== Proteome of the egg tooth of late chicken embryos [1-283 of 1416] ==

The egg tooth is a small cornified knob on the tip of the upper beak that birds use to break the eggshell at hatching, and it is shed afterwards. It consists of a multilayered periderm over a hard cornified core. Egg teeth were removed with a scalpel from chicken embryos at Hamburger-Hamilton stage 44, shortly before hatching, after brief drying made them visible. Proteins were then extracted under strongly denaturing conditions and analysed by label-free mass spectrometry.

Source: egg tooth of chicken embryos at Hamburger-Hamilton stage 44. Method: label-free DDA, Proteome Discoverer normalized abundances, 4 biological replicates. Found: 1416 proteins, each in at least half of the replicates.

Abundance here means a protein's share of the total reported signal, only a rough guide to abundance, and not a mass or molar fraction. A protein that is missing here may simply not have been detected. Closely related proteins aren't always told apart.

keratin, type I cytoskeletal 19 (XP_001233972.1)	100000 ppm
keratin, type II cytoskeletal 4-like (XP_040549734.1)	93000 ppm
keratin isoform X1 (XP_046759873.1)	63000 ppm
trichohyalin isoform X4 (XP_046759830.1)	57000 ppm
keratin, type II cytoskeletal 6B (XP_015155859.1)	54000 ppm
claw keratin-like (XP_040546819.1)	32000 ppm
claw keratin-like isoform X1 (XP_046759907.1)	32000 ppm
keratin, type II cytoskeletal 4-like (XP_040549732.1)	30000 ppm
V-set and immunoglobulin domain-containing protein 8 isoform X2 (XP_040508580.1)	24000 ppm
hypothetical protein RCJMB04_23p16 (CAG32376.1)	22000 ppm
scale keratin-like (XP_040546817.1)	20000 ppm
claw keratin-like (XP_040508498.1)	18000 ppm
keratin, type I cuticular Ha5 isoform X3 (XP_046789406.1)	17000 ppm
protein S100-A9-like (XP_040508504.1)	14000 ppm
keratin, type II cytoskeletal 3-like (XP_040549727.1)	14000 ppm
cornulin isoform X1 (XP_046788626.1)	11000 ppm
keratin, type II cytoskeletal 8 isoform X1 (XP_015128103.2)	9900 ppm
Lamin-A (LMNA)	9200 ppm
aldehyde dehydrogenase family 3 member B1 (XP_003641325.1)	9000 ppm
type II alpha-keratin IIA (BAU68259.1)	8800 ppm
prolyl endopeptidase isoform X1 (XP_040553093.1)	8500 ppm
keratin 17 isoform X1 (XP_046789151.1)	7800 ppm
methanethiol oxidase-like isoform X5 (XP_024999369.2)	7500 ppm
keratin, type I cytoskeletal 42 isoform X1 (XP_046789407.1)	7200 ppm
Keratin, type I cytoskeletal 19 (KRT19)	7000 ppm
Glyceraldehyde-3-phosphate dehydrogenase (GAPDH)	6900 ppm
protein S100-A9-like (XP_004948278.1)	6900 ppm
desmoglein-1 (XP_040520366.1)	6200 ppm
claw keratin-like 8 (NP_001264856.1)	6000 ppm
14-3-3 protein sigma (NP_001280105.1)	5700 ppm
keratin, type II cytoskeletal 3-like (XP_015155860.1)	5600 ppm
Elongation factor 2 (EEF2)	5400 ppm
Claw keratin (CKER1)	5400 ppm
scale keratin (XP_004948290.4)	4800 ppm
junction plakoglobin isoform X1 (XP_046789388.1)	4700 ppm
alpha-enolase isoform X1 (XP_024998255.2)	3900 ppm
claw keratin (NP_001383863.1)	3900 ppm
Elongation factor 1-alpha 1 (EEF1A)	3900 ppm
60S acidic ribosomal protein P2 (XP_040529034.1)	3700 ppm
periplakin (XP_040539157.1)	3300 ppm
peptidyl-prolyl cis-trans isomerase A (NP_001159798.1)	3300 ppm
scale keratin-like (XP_024999366.2)	3200 ppm
claw keratin-like (XP_040546820.1)	3200 ppm
Nucleoside diphosphate kinase (O57535)	2800 ppm
pyruvate kinase PKM isoform X5 (XP_046780568.1)	2700 ppm
annexin A2 (AOP32373.1)	2700 ppm
type I alpha-keratin 15 (AAS92201.1)	2200 ppm
Small ribosomal subunit protein eS4 (RPS4)	2200 ppm
mesothelin isoform X1 (XP_040539868.1)	2200 ppm
Small ribosomal subunit protein RACK1 (RACK1)	2100 ppm
histone H3-like (XP_046764677.1)	2000 ppm
epidermal differentiation protein (AHA62424.1)	2000 ppm
keratin, type I cytoskeletal 18 isoform X1 (XP_040549740.1)	2000 ppm
vimentin (NP_001041541.2)	2000 ppm
claw keratin-like (XP_040508501.1)	2000 ppm
claw keratin-like (XP_015154020.1)	1900 ppm
Far upstream element-binding protein 2 (KHSRP)	1900 ppm
protein-glutamine gamma-glutamyltransferase 6-like (XP_015152172.1)	1900 ppm
Heat shock protein HSP 90-alpha (HSP90AA1)	1800 ppm
cystathionine gamma-lyase (XP_040533158.1)	1800 ppm
serpin A3-4-like isoform X1 (XP_015143255.1)	1800 ppm
Small ribosomal subunit protein uS2 (RPSA)	1700 ppm
Carbonic anhydrase 2 (CA2)	1700 ppm
small ribosomal subunit protein uS5 (NP_001264093.1)	1600 ppm
plakophilin-1 (XP_419240.3)	1500 ppm
Gap junction alpha-1 protein (GJA1)	1500 ppm
Hemoglobin subunit alpha-D (HBAD)	1500 ppm
cytoplasmic dynein 1 heavy chain 1 (XP_015143281.1)	1500 ppm
fructose-bisphosphate aldolase C (NP_001193425.1)	1500 ppm
small ribosomal subunit protein eS1 (NP_001075886.1)	1400 ppm
60S ribosomal protein L6 isoform X1 (XP_046757008.1)	1400 ppm
OVA, partial (AUD54617.1)	1400 ppm
carboxymethylenebutenolidase homolog (XP_046787640.1)	1400 ppm
Large ribosomal subunit protein uL30 (RPL7)	1300 ppm
Cathepsin D (CTSD)	1300 ppm
Large ribosomal subunit protein uL10 (RPLP0)	1300 ppm
Protein S100-A6 (S100A6)	1300 ppm
small ribosomal subunit protein eS8 (NP_001239055.1)	1300 ppm
A Chain A, HEN EGG WHITE LYSOZYME (1LSN)	1200 ppm
epidermal differentiation protein containing Y motif 1 (NP_001338368.2)	1200 ppm
hypothetical protein RCJMB04_14e22 (CAG31951.1)	1200 ppm
Destrin (DSTN)	1200 ppm
keratin, type I cytoskeletal 23 (XP_040547769.1)	1100 ppm
elongation factor 1-gamma (NP_001384163.1)	1100 ppm
Eukaryotic initiation factor 4A-II (EIF4A2)	1100 ppm
heat shock protein Hsp70 (AAN18282.1)	1100 ppm
ribosomal protein L18, partial (AAS49582.1)	1100 ppm
epidermal differentiation protein containing DPCC motifs isoform X1 (XP_046788648.1)	1100 ppm
Large ribosomal subunit protein eL8 (RPL7A)	1100 ppm
hypothetical protein RCJMB04_4l9 (CAG31288.1)	1000 ppm
40S ribosomal protein S15a isoform X1 (XP_040539863.1)	1000 ppm
large ribosomal subunit protein uL2 (NP_001264657.1)	1000 ppm
Ovotransferrin (P02789)	1000 ppm
puromycin-sensitive aminopeptidase (XP_015154960.2)	1000 ppm
L-lactate dehydrogenase A chain (LDHA)	940 ppm
small ribosomal subunit protein uS17 (NP_001026004.1)	920 ppm
14-3-3 protein epsilon (YWHAE)	920 ppm
cytosolic phospholipase A2 epsilon-like isoform X1 (XP_040528961.1)	920 ppm
lysozyme g (XP_040517238.1)	910 ppm
keratin, type I cytoskeletal 12-like isoform X1 (XP_040509288.2)	900 ppm
hypothetical protein RCJMB04_25p23 (CAG32462.1)	900 ppm
40S ribosomal protein S16 (XP_046754932.1)	880 ppm
protein S100-A14 isoform X1 (XP_024999253.2)	860 ppm
ferroxidase HEPHL1 isoform X1 (XP_015135978.2)	850 ppm
ribosomal protein S6, partial (AAF18987.1)	840 ppm
Ubiquitin-ribosomal protein eS31 fusion protein (RPS27A)	840 ppm
hypothetical protein RCJMB04_7l20 (CAG31540.1)	830 ppm
protein-glutamine gamma-glutamyltransferase E isoform X2 (XP_040544623.1)	820 ppm
D-3-phosphoglycerate dehydrogenase (XP_040533878.1)	820 ppm
calmodulin, striated muscle (NP_001075166.2)	790 ppm
40S ribosomal protein S7 (XP_046770494.1)	790 ppm
60S ribosomal protein L10a isoform X1 (XP_040547567.1)	790 ppm
60S ribosomal protein L15 isoform X1 (XP_046767645.1)	750 ppm
B Chain B, PROTEIN (HEMOGLOBIN D) (1HBR)	750 ppm
scale keratin-like (NP_001264853.1)	730 ppm
ovomucoid (0807280A)	720 ppm
Large ribosomal subunit protein eL13 (RPL13)	720 ppm
ovotransferrin CC type (BAE16338.1)	720 ppm
lymphocyte antigen 6E (XP_040521140.1)	720 ppm
epidermal differentiation protein (AHA62434.1)	700 ppm
Phosphoglycerate mutase 1 (PGAM1)	700 ppm
40S ribosomal protein S14 isoform X1 (XP_015149270.1)	670 ppm
Translationally-controlled tumor protein homolog (TPT1)	670 ppm
Large ribosomal subunit protein eL27 (RPL27)	670 ppm
keratin-associated protein 9-1-like (NP_001305926.1)	670 ppm
60S ribosomal protein L14 (XP_418775.3)	660 ppm
scale keratin-like (XP_046759959.1)	660 ppm
hypothetical protein RCJMB04_34p20 (CAH65438.1)	650 ppm
Large ribosomal subunit protein uL18 (RPL5)	650 ppm
keratin, type I cytoskeletal 15 (NP_001001312.2)	650 ppm
T-complex protein 1 subunit delta (NP_996761.1)	650 ppm
40S ribosomal protein S25 (XP_040546288.1)	640 ppm
ganglioside GM2 activator (XP_040503109.1)	640 ppm
Keratin, type II cytoskeletal cochleal (O93532)	640 ppm
Ovalbumin-related protein Y (SERPINB14B)	640 ppm
Keratin, type I cytoskeletal 14 (KRT14)	640 ppm
keratin-associated protein 21-1-like isoform X3 (XP_015154025.2)	630 ppm
40S ribosomal protein S26 (XP_040549960.1)	630 ppm
bifunctional glutamate/proline--tRNA ligase isoform X5 (XP_046769675.1)	630 ppm
14-3-3 protein theta (YWHAQ)	620 ppm
large ribosomal subunit protein uL11 (NP_001264608.1)	610 ppm
60S ribosomal protein L26 isoform X1 (XP_025010588.1)	600 ppm
40S ribosomal protein S20 (XP_428540.3)	600 ppm
type II alpha-keratin IIC (AAS92200.1)	590 ppm
Heat shock cognate 71 kDa protein (HSPA8)	590 ppm
Peroxiredoxin-6 (PRDX6)	580 ppm
large ribosomal subunit protein eL31 (NP_001264684.1)	580 ppm
60S ribosomal protein L23a isoform X2 (XP_040543200.1)	580 ppm
Eukaryotic translation initiation factor 2 subunit 3 (EIF2S3)	570 ppm
sialidase-2 isoform X7 (XP_046780034.1)	570 ppm
eukaryotic translation initiation factor 3 subunit A (XP_040530791.1)	570 ppm
proliferation-associated protein 2G4 isoform X1 (XP_015155794.1)	560 ppm
programmed cell death 6-interacting protein isoform X2 (XP_015137020.2)	560 ppm
60S ribosomal protein L18a (XP_040517130.1)	560 ppm
OVA, partial (AUD54632.1)	560 ppm
keratin (AAO85139.1)	550 ppm
Small ribosomal subunit protein uS15 (RPS13)	540 ppm
adenosylhomocysteinase (XP_040544353.1)	540 ppm
clathrin heavy chain 1 isoform X1 (XP_046785852.1)	540 ppm
14-3-3 protein zeta isoform X2 (XP_046767589.1)	530 ppm
digestive cysteine proteinase 1 isoform X1 (XP_040507916.1)	530 ppm
methanethiol oxidase isoform X1 (XP_046759884.1)	530 ppm
ATP synthase F(1) complex catalytic subunit beta, mitochondrial (ATP5F1B)	520 ppm
T-complex protein 1 subunit theta isoform X1 (XP_015154820.2)	520 ppm
epidermal differentiation protein (AHB17680.1)	520 ppm
rab GDP dissociation inhibitor beta (NP_990335.2)	510 ppm
large ribosomal subunit protein eL32 (NP_001239184.1)	510 ppm
Large ribosomal subunit protein P1 (RPLP1)	510 ppm
epiplakin (XP_040521217.1)	500 ppm
alpha 1-acid glycoprotein (ABU24464.1)	500 ppm
eukaryotic translation initiation factor 3 subunit B (XP_046756950.1)	490 ppm
isocitrate dehydrogenase (XP_046777762.1)	480 ppm
Large ribosomal subunit protein eL30 (RPL30)	480 ppm
Macrophage migration inhibitory factor (MIF)	480 ppm
Elongation factor 1-beta (EEF1B)	470 ppm
eukaryotic translation initiation factor 3 subunit I (NP_001157867.1)	470 ppm
large ribosomal subunit protein eL24 (NP_001308526.1)	460 ppm
large ribosomal subunit protein uL6 (NP_001244262.1)	460 ppm
epidermal differentiation protein starting with MTF motif and rich in histidine (NP_001338370.1)	450 ppm
A Chain A, Beta-galactoside-binding lectin (3DUI)	440 ppm
hypothetical protein RCJMB04_3n20 (CAH65123.1)	440 ppm
T-complex protein 1 subunit alpha (NP_001006405.1)	440 ppm
Eukaryotic translation initiation factor 2 subunit 1 (EIF2S1)	440 ppm
large ribosomal subunit protein uL15 (NP_001264592.1)	440 ppm
keratin, type II cytoskeletal 80 (XP_428853.5)	430 ppm
hypothetical protein RCJMB04_3m3 (CAH65110.1)	430 ppm
nascent polypeptide-associated complex subunit alpha isoform X1 (XP_046790161.1)	430 ppm
transketolase (XP_414333.2)	420 ppm
Protein disulfide-isomerase (P4HB)	420 ppm
glutathione S-transferase 2-like isoform X2 (XP_040547161.1)	410 ppm
T-complex protein 1 subunit gamma (XP_040546833.1)	410 ppm
lysozyme (630460A)	410 ppm
eukaryotic translation initiation factor 4 gamma 1 isoform X1 (XP_046754787.1)	410 ppm
large ribosomal subunit protein uL14 (NP_001308528.1)	400 ppm
Endoplasmic reticulum chaperone BiP (HSPA5)	400 ppm
fascin 1 (ADF45507.1)	400 ppm
Large ribosomal subunit protein uL16 (RPL10)	400 ppm
epidermal differentiation protein containing DPCC motifs (NP_001338411.2)	400 ppm
T-complex protein 1 subunit eta (CCT7)	390 ppm
T-complex protein 1 subunit zeta (CCT6)	390 ppm
40S ribosomal protein S23 (XP_424903.3)	390 ppm
Vitelline membrane outer layer protein 1 (VMO1)	390 ppm
large ribosomal subunit protein eL19 (NP_001026100.1)	390 ppm
heat shock protein beta-8 (XP_040541019.1)	380 ppm
Large ribosomal subunit protein eL36 (RPL36)	380 ppm
keratin, type I cytoskeletal 16 isoform X2 (XP_040547763.1)	380 ppm
Thioredoxin (TXN)	380 ppm
plastin-3 isoform X2 (XP_046771694.1)	380 ppm
40S ribosomal protein S27 (XP_040546638.1)	380 ppm
macrophage-capping protein (XP_015128734.1)	370 ppm
ovomucin isoform X1 (XP_015142012.2)	370 ppm
Large ribosomal subunit protein eL22 (RPL22)	360 ppm
large ribosomal subunit protein uL5 (NP_001292117.1)	360 ppm
hypothetical protein RCJMB04_34b10 (CAG32729.1)	350 ppm
Eukaryotic translation initiation factor 3 subunit L (EIF3L)	350 ppm
60S ribosomal protein L21 isoform X1 (XP_001233393.1)	350 ppm
polypyrimidine tract-binding protein 1 isoform X1 (XP_015155406.1)	340 ppm
sciellin isoform X1 (XP_040517311.1)	340 ppm
kallikrein-14-like isoform X1 (XP_040513099.1)	340 ppm
albumin isoform X1 (XP_040554683.1)	340 ppm
OVA, partial (AUD54558.1)	340 ppm
dual specificity protein phosphatase 14 (XP_046758728.1)	340 ppm
3-keto-steroid reductase/17-beta-hydroxysteroid dehydrogenase 7 isoform 1 (NP_001264435.2)	330 ppm
A Chain A, chicken beta-microseminoprotein-like 3 (6RWC)	330 ppm
14-3-3 protein gamma (YWHAG)	330 ppm
Peroxiredoxin-1 (PRDX1)	320 ppm
alpha-actinin-4 (NP_001382966.1)	320 ppm
eukaryotic translation initiation factor 3 subunit F (XP_421624.1)	320 ppm
myosin-9 isoform X1 (XP_046762917.1)	320 ppm
envoplakin isoform X2 (XP_046785730.1)	320 ppm
thioredoxin domain-containing protein 17 (XP_040542954.1)	320 ppm
hypothetical protein RCJMB04_16g5 (CAG32038.1)	320 ppm
uricase (XP_040533380.1)	320 ppm
Actin, alpha cardiac muscle 1 (ACTC1)	310 ppm
40S ribosomal protein S21 (XP_417405.4)	310 ppm
perilipin-3 (XP_046789968.1)	300 ppm
ras GTPase-activating-like protein IQGAP1 (XP_040536370.1)	300 ppm
neuroblast differentiation-associated protein AHNAK isoform X6 (XP_040512959.1)	300 ppm
Small ribosomal subunit protein eS17 (RPS17)	300 ppm
Cathepsin B (CTSB)	300 ppm
apolipoprotein B precursor (NP_001038098.2)	290 ppm
60S ribosomal protein L34 isoform X1 (XP_046771924.1)	280 ppm
BAG family molecular chaperone regulator 2 isoform X1 (XP_419897.5)	280 ppm
eukaryotic translation initiation factor 5A-1 (NP_001383933.1)	280 ppm
GTP-binding nuclear protein Ran (RAN)	280 ppm
cullin-associated NEDD8-dissociated protein 1 (XP_015138332.1)	280 ppm
apolipoprotein AI (1613168A)	280 ppm
Superoxide dismutase [Cu-Zn] (SOD1)	280 ppm
endonuclease domain-containing 1 protein (XP_425648.3)	280 ppm
vesicular integral-membrane protein VIP36 isoform X2 (XP_003642101.3)	270 ppm
ATP-dependent 6-phosphofructokinase, platelet type isoform 3 (NP_001376244.1)	270 ppm
kallikrein-6-like (XP_040550998.1)	270 ppm
keratin-associated protein 9-1 (XP_040546620.1)	270 ppm
beta-hexosaminidase subunit beta (XP_046792491.1)	270 ppm
Malate dehydrogenase, cytoplasmic (MDH1)	270 ppm
poly(rC)-binding protein 2 isoform X1 (XP_046760952.1)	270 ppm
Galectin-related protein (LGALSL)	260 ppm
heat shock protein beta-9 (NP_001010842.2)	260 ppm
cellular retinoic acid-binding protein 2 (NP_001383571.1)	260 ppm
thimet oligopeptidase (XP_424048.3)	260 ppm
large ribosomal subunit protein eL33 isoform 1 (NP_001264386.1)	260 ppm
protein S100-A16 (XP_040547043.1)	250 ppm
14-3-3 protein beta/alpha (YWHAB)	250 ppm
N-alpha-acetyltransferase 15, NatA auxiliary subunit (XP_015132180.1)	250 ppm
60S ribosomal protein L17 isoform X1 (XP_015155902.1)	250 ppm
synaptic vesicle membrane protein VAT-1 homolog (XP_046789554.1)	250 ppm
beta-keratin (AAS92203.1)	240 ppm
desmocollin-2 isoform X3 (XP_004939873.2)	240 ppm
carboxypeptidase M precursor (NP_001186554.1)	240 ppm
serpin B5 (XP_418986.3)	240 ppm
uroplakin-3b-like protein 1 (XP_040543056.1)	240 ppm
Nucleophosmin (NPM1)	230 ppm
eukaryotic translation initiation factor 3 subunit K (NP_001378926.1)	230 ppm
small ribosomal subunit protein eS10 (NP_001244226.1)	230 ppm
cystatin isoform X1 (XP_046769286.1)	230 ppm
hypothetical protein RCJMB04_2o24 (CAG31168.1)	220 ppm
Casein kinase I isoform alpha (CSNK1A1)	220 ppm
phosphatidylethanolamine-binding protein 1 (NP_001185571.1)	220 ppm
60S ribosomal protein L38 isoform X1 (XP_046758029.1)	220 ppm
small ribosomal subunit protein eS28 (NP_001289106.1)	220 ppm
proteasome subunit alpha type-6 (NP_001264372.1)	220 ppm
annexin I (AAS55700.1)	220 ppm
hypothetical protein RCJMB04_14i9 (CAG31964.1)	210 ppm

Alongside alpha-keratins, the list is rich in trichohyalin, avian claw- and scale-type keratins, S100-A9-like proteins and cornulin. These are proteins of cornifying epithelia and hard skin appendages. V-set and immunoglobulin domain-containing protein 8, whose mammalian relative occurs in hair and nail, ranks high. Because the egg tooth was separated mechanically from the beak, some beak epithelium may be included.